**Bacillus subtilis ntdB Kanosamine-6-phosphate phosphatase**

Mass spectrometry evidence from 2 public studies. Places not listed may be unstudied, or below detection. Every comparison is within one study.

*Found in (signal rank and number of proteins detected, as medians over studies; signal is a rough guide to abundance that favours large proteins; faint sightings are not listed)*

* pellicle biofilm; no. 1300 of 2500 (1 study)

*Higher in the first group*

* 60 min at 54 °C vs before heat shock, wild type [Bacillus subtilis cultures grown in LB medium at 37 °C]: quantified only in WT 60 min (n=3)
* 20 h vs 8 h of biofilm growth [pellicle biofilm of Bacillus subtilis NCIB 3610]: 23x (n=3)
* 32 h vs 8 h of biofilm growth [pellicle biofilm of Bacillus subtilis NCIB 3610]: 91x (n=3)